Effect of 50 mM NaCl on proteins secreted into the medium by Arabidopsis thaliana seedlings

Arabidopsis thaliana seedlings were grown alone for five days in liquid plant nutrient medium with 50 mM NaCl or with no added salt. Proteins recovered from the filtered media were compared. A 50 mM NaCl dose is a mild salt stress.

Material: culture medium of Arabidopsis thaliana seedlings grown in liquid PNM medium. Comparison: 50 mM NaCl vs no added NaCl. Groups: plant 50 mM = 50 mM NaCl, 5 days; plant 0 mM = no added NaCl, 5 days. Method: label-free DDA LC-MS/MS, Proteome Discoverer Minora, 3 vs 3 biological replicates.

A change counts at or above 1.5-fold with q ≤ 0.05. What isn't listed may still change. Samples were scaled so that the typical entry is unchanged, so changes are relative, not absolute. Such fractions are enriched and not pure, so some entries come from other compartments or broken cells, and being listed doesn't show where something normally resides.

Of 187 proteins compared, 3 were higher and none lower in “plant 50 mM” than in “plant 0 mM”.

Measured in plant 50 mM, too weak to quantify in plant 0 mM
symbol,protein id,description,replicates detected
ERD14,P42763,Dehydrin ERD14,3/3
At3g12390,Q9LHG9,Nascent polypeptide-associated complex subunit alpha-like protein 1,3/3
GLN2,Q43127,"Glutamine synthetase, chloroplastic/mitochondrial",3/3

The dehydrin ERD14, a classic dehydration- and salt-inducible protein, was detected only with salt. Chloroplast/mitochondrial glutamine synthetase and a nascent polypeptide-associated complex subunit were also detected only with salt. These two are intracellular, so they probably come from leaking or damaged cells.